**SAOUHSC_01707 (Divalent metal cation transporter), Staphylococcus aureus**

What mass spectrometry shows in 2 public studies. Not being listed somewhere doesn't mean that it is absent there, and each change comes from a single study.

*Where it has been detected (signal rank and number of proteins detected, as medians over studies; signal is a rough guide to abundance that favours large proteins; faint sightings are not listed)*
- cultured cells; #940 of 1600 (1 study)

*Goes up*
- monensin-resistant mutant 1 vs susceptible parent strain — Staphylococcus aureus USA300 JE2 strains grown in Mueller-Hinton broth — 1.6× (n=2)

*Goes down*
- monensin-resistant mutant 2 vs susceptible parent strain — Staphylococcus aureus USA300 JE2 strains grown in Mueller-Hinton broth — 1.5× (n=2)
- monensin-resistant mutant 4 vs susceptible parent strain — Staphylococcus aureus USA300 JE2 strains grown in Mueller-Hinton broth — 1.9× (n=2)